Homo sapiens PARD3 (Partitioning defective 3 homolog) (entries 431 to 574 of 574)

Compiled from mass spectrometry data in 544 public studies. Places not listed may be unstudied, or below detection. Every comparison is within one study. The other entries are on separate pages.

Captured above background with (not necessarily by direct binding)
Strep-Tactin pull-downs from human HEK293 Flp-In T-REx cells stably expressing Strep-HA tagged bait proteins | PP1alpha pull-down vs GFP alone | 200-fold (n=3)
anti-MafB immunoprecipitates from human HEK-293 cells | MafB-transfected anti-MafB pull-down vs control pull-down | quantified only in MafB (n=3)
streptavidin pull-downs from human Flp-In T-REx HEK293 cells expressing BirA* fusion proteins, treated with tetracycline and biotin | EPHB6-BirA*-FLAG pull-down vs YFP-BirA*-FLAG control | 15-fold (n=3)
streptavidin pull-downs of miniTurbo proximity labelling in human Flp-In T-REx 293 cells | LYN-miniTurbo pull-down vs GFP-miniTurbo, both DMSO | 3.8-fold (n=3)
anti-GFP pull-downs from human HEK293T cells transiently expressing GFP-fusion proteins | GFP-TRIB3 pull-down vs GFP alone | 14-fold (n=3)
anti-GFP pull-downs from human HEK293T cells transiently expressing GFP-fusion proteins | GFP-TRIB3 N-terminal deletion pull-down vs GFP alone | 27-fold (n=3)
anti-GFP pull-downs from human HEK293T cells transiently expressing GFP-fusion proteins | GFP-TRIB3 C-terminal deletion pull-down vs GFP alone | 20-fold (n=3)
streptavidin pull-downs from human HEK293T cells | miniTurbo-CSNK1G1 (30 min biotin) vs miniTurbo-V5 alone (60 min biotin) | quantified only in CK1γ1 bait (n=3)
streptavidin pull-downs from human HEK293T cells | miniTurbo-CSNK1G2 (30 min biotin) vs miniTurbo-V5 alone (60 min biotin) | quantified only in CK1γ2 bait (n=3)
streptavidin pull-downs from human HEK293T cells | miniTurbo-CSNK1G3 (30 min biotin) vs miniTurbo-V5 alone (60 min biotin) | quantified only in CK1γ3 bait (n=3)
streptavidin pull-downs from human HEK293 T-REx cells expressing BirA*-FLAG fusions, induced with tetracycline and treated with biotin | EPHA2-BirA*-FLAG BioID vs YFP-BirA*-FLAG control | 11-fold (n=3)
streptavidin pull-downs from human HLF hepatocellular carcinoma cells expressing doxycycline-induced BirA-tagged proteins | BirA-alpha-catenin pull-down vs BirA empty vector | 8.7-fold (n=3)
anti-HA pull-downs from human HT29 colorectal cancer cells with doxycycline-induced transgene | POU5F1B-HA pull-down vs GFP control | 2.1-fold (n=3)
GFP-Trap pull-downs from human hTERT-RPE1 cells stably expressing GFP-WDFY2 vs GFP-Trap pull-downs from human hTERT-RPE1 cells stably expressing GFP | GFP-WDFY2 pull-down vs GFP alone | quantified only in GFP-WDFY2 (n=3)
streptavidin BioID pull-downs from human LX-2 hepatic stellate cells | BirA-YAP pull-down vs BirA empty | quantified only in BirA-YAP (n=3)
streptavidin BioID pull-downs from human LX-2 hepatic stellate cells | BirA-TAZ pull-down vs BirA empty | quantified only in BirA-TAZ (n=3)
streptavidin pull-downs of biotinylated proteins from human MCF7 cells | myc-BioID2-MAF short isoform pull-down vs myc-BioID2 alone | 74-fold (n=2)
streptavidin pull-downs of biotinylated proteins from human MRC-5/hTERT lung fibroblasts expressing TurboID fusions | TYK2-TurboID vs TurboID-GFP-NES, no IFN-α2 | 8.2-fold (n=3)
streptavidin pull-downs of biotinylated proteins from human MRC-5/hTERT lung fibroblasts expressing TurboID fusions | TYK2-TurboID vs TurboID-GFP-NES, both with IFN-α2 for 120 min | 7.5-fold (n=3)

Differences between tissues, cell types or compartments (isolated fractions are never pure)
Homo sapiens A549 cells | late vs early endosomes, infected without amphotericin B | 3.1-fold lower (n=3)
Homo sapiens | fibroblasts vs iPSCs | 1.5-fold lower (n=3)
Homo sapiens | foreskin fibroblasts vs HS980 embryonic stem cells | 1.3-fold lower (n=3)
human HEK293T cells expressing cleavable epitope-tagged REEP5 | microsomes vs cell lysate | 1.4-fold lower (n=3)
human HEK293T cells expressing cleavable epitope-tagged SEC61b | microsomes vs cell lysate | 1.4-fold lower (n=3)
Homo sapiens | HepG2 cells vs PH5CH hepatocytes | 2.2-fold lower (n=3)
Homo sapiens | HUVECs vs iPSCs | 5.6-fold lower (n=3)
extracellular vesicles from conditioned medium of human Jurkat cells | 100,000 g pellet vs 10,000 g pellet | 1.8-fold higher (n=3)
Homo sapiens | KURAMOCHI vs OVSAHO cells | 2.2-fold higher (n=6)
Homo sapiens | KURAMOCHI vs NIHOVCAR3 cells | 2.7-fold higher (n=6)
Homo sapiens | KURAMOCHI vs CAOV3 cells | 3-fold higher (n=6)
Homo sapiens | liver sinusoidal endothelial cells vs hepatocytes | 4.2-fold lower (n=3)
human neural stem cells | nucleus vs whole cell input | 2-fold higher (n=4)
human neural stem cells | nucleus vs cytosol | 2.5-fold higher (n=4)
Homo sapiens trophectoderm stem cells | extracellular vesicles vs whole cell lysate | 6.7-fold higher (n=6)

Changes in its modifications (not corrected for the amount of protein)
S1178 phosphorylation (Q8TEW0): human cardiac myocytes (HCM) in culture | 10% serum (10 min) vs untreated | 1.5-fold higher (n=4)
S1196 phosphorylation (Q8TEW0): human BT-474 cells | 10% serum (10 min) vs untreated | 2.4-fold lower (n=4)
S1196 phosphorylation (Q8TEW0): human cardiac myocytes (HCM) in culture | 10% serum (10 min) vs untreated | 3.1-fold lower (n=4)
S1196 phosphorylation (Q8TEW0): human DLD-1 cells | 10% serum (10 min) vs untreated | 2.2-fold lower (n=4)
S1196 phosphorylation (Q8TEW0): human ML-1 cells | 10% serum (10 min) vs untreated | 3.3-fold lower (n=4)
S1223 phosphorylation (Q8TEW0): human D425 medulloblastoma cells | Prostetin (250 nM, 1 h) vs DMSO, both stimulated with bFGF | 1.8-fold lower (n=3)
S1223 phosphorylation (Q8TEW0): human PANC-1 pancreatic carcinoma cells | vvDD-IL2 vaccinia virus infection vs mock | 1.7-fold higher (n=4)
S1223 phosphorylation (Q8TEW0): human retinal pigment epithelial cells | USP7 inhibitor (2 h) vs untreated | 1.7-fold higher (n=3)
S1223 phosphorylation (Q8TEW0): human retinal pigment epithelial cells | USP7 inhibitor (4 h) vs untreated | 1.8-fold higher (n=2)
S1223 phosphorylation (Q8TEW0): human retinal pigment epithelial cells | okadaic acid vs untreated | 2.9-fold higher (n=3)
S1223 phosphorylation (Q8TEW0): human pluripotent stem cells differentiating into cerebral organoids | 8 days vs 0 min of differentiation | 1.4-fold higher (n=4)
S1239 phosphorylation (Q8TEW0): human cardiac myocytes (HCM) in culture | 10% serum (10 min) vs untreated | 39-fold lower (n=4)
S1261 phosphorylation (Q8TEW0): human PANC-1 pancreatic carcinoma cells | vvDD-IL2 vaccinia virus infection vs mock | 1.4-fold higher (n=4)
S1261 phosphorylation (Q8TEW0): human retinal pigment epithelial cells | okadaic acid vs untreated | 1.4-fold higher (n=3)
S1312 phosphorylation (Q8TEW0): human D425 medulloblastoma cells | Prostetin (250 nM, 1 h) vs DMSO, both stimulated with bFGF | 1.7-fold lower (n=3)
S1312 phosphorylation (Q8TEW0): human PANC-1 pancreatic carcinoma cells | vvDD-IL2 vaccinia virus infection vs mock | 3.1-fold higher (n=4)
S1335 phosphorylation (Q8TEW0): human PANC-1 pancreatic carcinoma cells | vvDD-IL2 vaccinia virus infection vs mock | 1.6-fold higher (n=4)
S1337 phosphorylation (Q8TEW0): human HaCaT cells | 10% serum (10 min) vs untreated | 130-fold lower (n=4)
S1337 phosphorylation (Q8TEW0): human HepG2 cells | 10% serum (10 min) vs untreated | 180-fold higher (n=4)
S144 phosphorylation (Q8TEW0): human retinal pigment epithelial cells | okadaic acid vs untreated | 1.4-fold lower (n=3)
S174 phosphorylation (Q8TEW0): human Jurkat T cells | activation for 6 h vs unstimulated | 4.7-fold lower (n=3)
S174 phosphorylation (Q8TEW0): human PANC-1 pancreatic carcinoma cells | vvDD-IL2 vaccinia virus infection vs mock | 1.7-fold higher (n=4)
S174 phosphorylation (Q8TEW0): human pluripotent stem cells differentiating into cerebral organoids | 4 days vs 0 min of differentiation | 1.4-fold higher (n=4)
S174 phosphorylation (Q8TEW0): human pluripotent stem cells differentiating into cerebral organoids | 8 days vs 0 min of differentiation | 1.8-fold higher (n=4)
S187 phosphorylation (Q8TEW0): human OVCAR-8 ovarian cancer cells | brigatinib (2.5 µM, 24 h) vs untreated | 1.6-fold higher (n=3)
S187 phosphorylation (Q8TEW0): human PANC-1 pancreatic carcinoma cells | vvDD-IL2 vaccinia virus infection vs mock | 1.4-fold higher (n=4)
S187 phosphorylation (Q8TEW0): human pluripotent stem cells differentiating into cerebral organoids | 4 days vs 0 min of differentiation | 1.4-fold lower (n=4)
S187 phosphorylation (Q8TEW0): human pluripotent stem cells differentiating into cerebral organoids | 8 days vs 0 min of differentiation | 1.3-fold lower (n=4)
S201 phosphorylation (Q8TEW0): human D425 medulloblastoma cells | Prostetin (250 nM, 1 h) vs DMSO, both stimulated with bFGF | 1.7-fold lower (n=3)
S201 phosphorylation (Q8TEW0): human HaCaT cells | 10% serum (10 min) vs untreated | 6.5-fold higher (n=4)
S201 phosphorylation (Q8TEW0): human HCT116 cells | Salmonella infection (30 min) vs uninfected | 1.8-fold lower (n=3)
S201 phosphorylation (Q8TEW0): human PANC-1 pancreatic carcinoma cells | vvDD-IL2 vaccinia virus infection vs mock | 1.5-fold higher (n=4)
S201 phosphorylation (Q8TEW0): differentiated human SGBS adipocytes at day 12 | 2 µM rosiglitazone vs solvent control | 3.3-fold lower (n=4)
S201 phosphorylation (Q8TEW0): human pluripotent stem cells differentiating into cerebral organoids | 4 days vs 0 min of differentiation | 1.4-fold lower (n=4)
S201 phosphorylation (Q8TEW0): human pluripotent stem cells differentiating into cerebral organoids | 8 days vs 0 min of differentiation | 1.4-fold lower (n=4)
S201 phosphorylation (Q8TEW0): human SW-480 colorectal adenocarcinoma cells | LB-100 (4 µM, 12 h) vs untreated | 1.7-fold higher (n=4)
S220 phosphorylation (Q8TEW0): human pluripotent stem cells differentiating into cerebral organoids | 4 days vs 0 min of differentiation | 1.6-fold higher (n=4)
S220 phosphorylation (Q8TEW0): human pluripotent stem cells differentiating into cerebral organoids | 8 days vs 0 min of differentiation | 2.4-fold higher (n=4)
S221 phosphorylation (Q8TEW0): human PANC-1 pancreatic carcinoma cells | vvDD-IL2 vaccinia virus infection vs mock | 1.6-fold higher (n=4)
S221 phosphorylation (Q8TEW0): differentiated human SGBS adipocytes at day 12 | 2 µM rosiglitazone vs solvent control | quantified only in solvent (n=4)
S221 phosphorylation (Q8TEW0): differentiated human SGBS adipocytes at day 12 vs human SGBS preadipocytes | differentiated adipocytes (solvent) vs preadipocytes | 2.5-fold higher (n=4)
S221 phosphorylation (Q8TEW0): human SW-480 colorectal adenocarcinoma cells | LB-100 (4 µM, 12 h) vs untreated | 2.1-fold higher (n=4)
S383 phosphorylation (Q8TEW0): human OVCAR5 ovarian cancer cells | cisplatin for 24 h vs untreated, V5 control cells | 1.8-fold lower (n=4)
S383 phosphorylation (Q8TEW0): human OVCAR5 ovarian cancer cells | cisplatin for 24 h vs untreated, V5-CT45 cells | 1.9-fold lower (n=4)
S383 phosphorylation (Q8TEW0): human retinal pigment epithelial cells | okadaic acid vs untreated | 1.3-fold lower (n=3)
S474 phosphorylation (Q8TEW0): human ML-1 cells | 10% serum (10 min) vs untreated | 8.3-fold higher (n=4)
S667 phosphorylation (Q8TEW0): human PANC-1 pancreatic carcinoma cells | vvDD-IL2 vaccinia virus infection vs mock | 3.2-fold higher (n=4)
S667 phosphorylation (Q8TEW0): human pancreatic ductal adenocarcinoma cells | copanlisib plus subasumstat (24 h) vs vehicle control (24 h) | 1.6-fold lower (n=3)
S692 phosphorylation (Q8TEW0): human DLD-1 cells | 10% serum (10 min) vs untreated | 100-fold higher (n=4)
S692 phosphorylation (Q8TEW0): human HCT116 cells | Salmonella infection (30 min) vs uninfected | 3-fold higher (n=3)
S692 phosphorylation (Q8TEW0): human HCT116 cells | Salmonella infection (2 h) vs uninfected | 2.4-fold higher (n=3)
S692 phosphorylation (Q8TEW0): human MIA PaCa-2 cells | 10% serum (10 min) vs untreated | 120-fold higher (n=4)
S695 phosphorylation (Q8TEW0): human A549-ACE2 cells | SARS-CoV-2 infection (24 h) vs mock | 4.1-fold higher (n=3)
S695 phosphorylation (Q8TEW0): human Jurkat T cells | activation for 6 h vs unstimulated | 1.6-fold higher (n=3)
S715 phosphorylation (Q8TEW0): human DLD-1 cells | 10% serum (10 min) vs untreated | 2.1-fold higher (n=4)
S715 phosphorylation (Q8TEW0): human HaCaT cells | 10% serum (10 min) vs untreated | 2-fold higher (n=4)
S715 phosphorylation (Q8TEW0): human HepG2 cells | 10% serum (10 min) vs untreated | 1.9-fold higher (n=4)
S715 phosphorylation (Q8TEW0): human MIA PaCa-2 cells | 10% serum (10 min) vs untreated | 1.8-fold higher (n=4)
S715 phosphorylation (Q8TEW0): human ML-1 cells | 10% serum (10 min) vs untreated | 1.7-fold higher (n=4)
S715 phosphorylation (Q8TEW0): human MM.1S multiple myeloma cells | z-VAD-FMK added to carfilzomib vs carfilzomib alone | 4.3-fold higher (n=3)
S715 phosphorylation (Q8TEW0): human PANC-1 pancreatic carcinoma cells | vvDD-IL2 vaccinia virus infection vs mock | 1.5-fold higher (n=4)
S717 phosphorylation (Q8TEW0): human ML-1 cells | 10% serum (10 min) vs untreated | 14-fold higher (n=4)
S728 phosphorylation (Q8TEW0): human HaCaT cells | 10% serum (10 min) vs untreated | 1.7-fold lower (n=4)
S728 phosphorylation (Q8TEW0): human PANC-1 pancreatic carcinoma cells | vvDD-IL2 vaccinia virus infection vs mock | 1.4-fold higher (n=4)
S728 phosphorylation (Q8TEW0): human RPE-1 retinal pigment epithelial cells | kinase-dead DYRK1A(K188R)-SFB vs wild-type DYRK1A-SFB overexpression | 1.5-fold higher (n=4)
S728 phosphorylation (Q8TEW0): human U251 glioblastoma cells | 10 µM ALGERNON (72 h) vs untreated | 1.8-fold higher (n=4)
S809 phosphorylation (Q8TEW0): human DLD-1 cells | 10% serum (10 min) vs untreated | 1.6-fold higher (n=4)
S809 phosphorylation (Q8TEW0): human HaCaT cells | 10% serum (10 min) vs untreated | 3.2-fold higher (n=4)
S809 phosphorylation (Q8TEW0): human PANC-1 pancreatic carcinoma cells | vvDD-IL2 vaccinia virus infection vs mock | 2-fold higher (n=4)
S827 phosphorylation (Q8TEW0): washed blood platelets from healthy adult volunteers | CRP-XL (10 µg/ml, 5 min) vs resting | 1.9-fold higher (n=5)
S827 phosphorylation (Q8TEW0): human BT-474 cells | 10% serum (10 min) vs untreated | 7.3-fold lower (n=4)
S827 phosphorylation (Q8TEW0): human SW-480 colorectal adenocarcinoma cells | LB-100 (4 µM, 12 h) vs untreated | 2.5-fold higher (n=4)
S837 phosphorylation (Q8TEW0): human cardiac myocytes (HCM) in culture | 10% serum (10 min) vs untreated | 21-fold lower (n=4)
S840 phosphorylation (Q8TEW0): human pluripotent stem cells differentiating into cerebral organoids | 4 days vs 0 min of differentiation | 1.8-fold lower (n=4)
S840 phosphorylation (Q8TEW0): human pluripotent stem cells differentiating into cerebral organoids | 8 days vs 0 min of differentiation | 2.4-fold lower (n=4)
S852 phosphorylation (Q8TEW0): human 59M ovarian cancer cells | CT45 siRNA vs control siRNA, untreated | 1.6-fold lower (n=4)
S852 phosphorylation (Q8TEW0): human OVCAR5 ovarian cancer cells | cisplatin for 24 h vs untreated, V5-CT45 cells | 2.8-fold lower (n=4)
S852 phosphorylation (Q8TEW0): human PANC-1 pancreatic carcinoma cells | vvDD-IL2 vaccinia virus infection vs mock | 1.5-fold lower (n=4)
S852 phosphorylation (Q8TEW0): human retinal pigment epithelial cells | okadaic acid vs untreated | 1.5-fold lower (n=3)
S852 phosphorylation (Q8TEW0): differentiated human SGBS adipocytes at day 12 | 2 µM rosiglitazone vs solvent control | 3.3-fold higher (n=4)
S873 phosphorylation (Q8TEW0): human PANC-1 pancreatic carcinoma cells | vvDD-IL2 vaccinia virus infection vs mock | 1.7-fold higher (n=4)
S889 phosphorylation (Q8TEW0): human ML-1 cells | 10% serum (10 min) vs untreated | 2.1-fold lower (n=4)
S962 phosphorylation (Q8TEW0): human cardiac myocytes (HCM) in culture | 10% serum (10 min) vs untreated | 4-fold higher (n=4)
S962 phosphorylation (Q8TEW0): human DLD-1 cells | 10% serum (10 min) vs untreated | 3.3-fold higher (n=4)
S962 phosphorylation (Q8TEW0): human HaCaT cells | 10% serum (10 min) vs untreated | 2.3-fold higher (n=4)
S962 phosphorylation (Q8TEW0): human HepG2 cells | 10% serum (10 min) vs untreated | 2.9-fold higher (n=4)
S962 phosphorylation (Q8TEW0): human ML-1 cells | 10% serum (10 min) vs untreated | 3.7-fold higher (n=4)
S973 phosphorylation (Q8TEW0): human 5637 bladder cancer cells | hypoxia and glucose deprivation vs normoxia and glucose-replete | 2-fold lower (n=3)
S973 phosphorylation (Q8TEW0): human 59M ovarian cancer cells | CT45 siRNA vs control siRNA, untreated | 2-fold lower (n=4)
S973 phosphorylation (Q8TEW0): human ACHN kidney cancer cells with RICTOR shRNA vs human ACHN kidney cancer cells with scrambled shRNA | RICTOR shRNA vs scrambled shRNA, both after ionizing irradiation | 4.7-fold lower (n=4)
S973 phosphorylation (Q8TEW0): human D425 medulloblastoma cells | Prostetin (250 nM, 1 h) vs DMSO, both stimulated with bFGF | 1.7-fold higher (n=3)
S973 phosphorylation (Q8TEW0): human HaCaT cells | 10% serum (10 min) vs untreated | 1.5-fold lower (n=4)
S973 phosphorylation (Q8TEW0): human MCF7 breast cancer cells | EGF 5 nM (10 min) vs unstimulated in TAMR cells | 16-fold lower (n=3)
S973 phosphorylation (Q8TEW0): human PANC-1 pancreatic carcinoma cells | vvDD-IL2 vaccinia virus infection vs mock | 1.9-fold higher (n=4)
T350 phosphorylation (Q8TEW0): human pluripotent stem cells differentiating into cerebral organoids | 8 days vs 0 min of differentiation | 1.3-fold higher (n=4)
T579 phosphorylation (Q8TEW0): human RPE-1 retinal pigment epithelial cells | kinase-dead DYRK1A(K188R)-SFB vs wild-type DYRK1A-SFB overexpression | 1.6-fold higher (n=4)
T965 phosphorylation (Q8TEW0): differentiated human SGBS adipocytes at day 12 | 2 µM rosiglitazone vs solvent control | 4.5-fold higher (n=4)
Y1080 phosphorylation (Q8TEW0): human cardiac myocytes (HCM) in culture | 10% serum (10 min) vs untreated | 1.7-fold higher (n=4)
Y1080 phosphorylation (Q8TEW0): human H1975 lung adenocarcinoma cells | osimertinib-resistant AZR3 vs sensitive parental, both DMSO-treated | 1.8-fold higher (n=3)
Y1080 phosphorylation (Q8TEW0): human H1975 lung adenocarcinoma cells | osimertinib-resistant AZR4 vs sensitive parental, both DMSO-treated | 1.8-fold higher (n=3)
Y1080 tyrosine phosphorylation (Q8TEW0): human HBL1 B-cell lymphoma cells | CSK inhibitor (15 min) vs DMSO | 2.2-fold higher (n=3)
Y1080 phosphorylation (Q8TEW0): human PC-3 prostate cancer cells, serum-starved overnight | clustered ephrin-A1-Fc (20 min) vs Fc control | 2.6-fold higher (n=4)
Y1127 phosphotyrosine (Q8TEW0): washed blood platelets from healthy adult volunteers | CRP-XL (10 µg/ml, 5 min) vs resting | 1.8-fold lower (n=5)
Y1127 tyrosine phosphorylation (Q8TEW0): human HBL1 B-cell lymphoma cells | CSK inhibitor (15 min) vs DMSO | 2-fold higher (n=3)
Y451 phosphorylation (Q8TEW0): human cardiac myocytes (HCM) in culture | 10% serum (10 min) vs untreated | 3-fold higher (n=4)
Y451 phosphorylation (Q8TEW0): human HaCaT cells | 10% serum (10 min) vs untreated | 2.5-fold higher (n=4)
Y489 phosphorylation (Q8TEW0): human MCF10A cells, confluent, 24 h after medium change | PTPRK knockout vs wild type | 2.2-fold higher (n=3)
Y489 phosphorylation (Q8TEW0): human pancreatic tissue | pancreatic tumor vs non-tumor tissue | 2.4-fold lower (n=15)
Y489 phosphotyrosine (Q8TEW0): human TMD8 lymphoma cells expressing BTK | pirtobrutinib vs DMSO in BTK L528W cells | 1.7-fold lower (n=3)
Y719 phosphorylation (Q8TEW0): human MIA PaCa-2 cells | 10% serum (10 min) vs untreated | 3.2-fold higher (n=4)